Phosphoglucosamine mutase (glmM) in Pseudomonas putida

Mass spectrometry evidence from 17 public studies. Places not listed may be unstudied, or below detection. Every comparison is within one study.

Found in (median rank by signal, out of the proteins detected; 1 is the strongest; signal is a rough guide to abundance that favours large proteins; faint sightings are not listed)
  cultured cells  no. 480 of 2000 (16 studies, middle half 380 to 520)

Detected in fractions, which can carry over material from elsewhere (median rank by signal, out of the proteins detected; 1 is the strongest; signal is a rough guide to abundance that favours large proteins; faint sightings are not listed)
  cultured cells, membranes  no. 370 of 2400 (1 study)

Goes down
  2-aminoethylphosphonate as sole phosphorus source vs low phosphate [membrane-enriched fraction of cultured Pseudomonas putida BIRD-1 ΔaepXVW mutant cells]: 2× (n=3)
  gacA deletion vs parent strain [engineered Pseudomonas putida KT2440 strain 2162 cells]: 1.7× (n=4)